# Uncharacterized protein (CHLRE_11g482001v5), Chlamydomonas reinhardtii

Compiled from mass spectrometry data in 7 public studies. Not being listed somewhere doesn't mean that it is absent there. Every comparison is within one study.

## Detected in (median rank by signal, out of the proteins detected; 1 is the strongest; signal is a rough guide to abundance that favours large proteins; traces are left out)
• cultured cells  rank 1700 of 6200 (4 studies, 1300 to 3600)

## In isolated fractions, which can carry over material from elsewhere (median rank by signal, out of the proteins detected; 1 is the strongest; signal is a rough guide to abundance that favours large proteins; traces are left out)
• cultured cells, cilia  rank 49 of 820 (1 study)
• cultured cells, extracellular vesicles  rank 150 of 1400 (1 study)
• cilia  rank 270 of 1100 (1 study)